XP_005673555.2 acyl-coenzyme A thioesterase 9, mitochondrial isoform X3 in Sus scrofa

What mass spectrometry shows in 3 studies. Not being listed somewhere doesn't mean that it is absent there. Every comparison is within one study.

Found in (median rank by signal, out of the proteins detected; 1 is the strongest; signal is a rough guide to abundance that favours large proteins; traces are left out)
  heart; #350 of 1300 (2 studies, 340 to 370)
  muscle satellite cells; #560 of 2700 (1 study)
  skeletal muscle (upper arm); #1100 of 1600 (1 study)

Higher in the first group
  differentiated vs proliferating, DMD [satellite cells isolated from skeletal muscle of 3-day-old pigs and expanded in culture]: 1.5x (n=4)